== hgap-2, Heterodimeric GTPase Activating Protein subunit in Caenorhabditis elegans ==

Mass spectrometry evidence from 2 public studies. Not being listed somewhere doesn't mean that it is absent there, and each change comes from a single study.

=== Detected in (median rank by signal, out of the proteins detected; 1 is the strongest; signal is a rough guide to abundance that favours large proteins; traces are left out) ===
young adult | no. 3600 of 5400 (1 study)
whole animal | no. 3900 of 6000 (1 study)

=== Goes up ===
cisplatin (300 ug/ml, 6 h) vs untreated, in 1-day-old adult Caenorhabditis elegans wild-type worms: 1.4× (n=4)